== AaeL_AAEL001382 Small nuclear ribonucleoprotein Sm D1, Aedes aegypti [Q17DD1] ==

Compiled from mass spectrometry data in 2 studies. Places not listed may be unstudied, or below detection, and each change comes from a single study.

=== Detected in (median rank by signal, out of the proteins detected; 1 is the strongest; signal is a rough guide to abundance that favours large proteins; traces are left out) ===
Aag-2 cells (Aedes aegypti with Chikungunya virus) [no. 730 of 1300 (1 study)]
Aag-2 cells [no. 820 of 1400 (1 study)]
midgut [no. 1600 of 2900 (1 study)]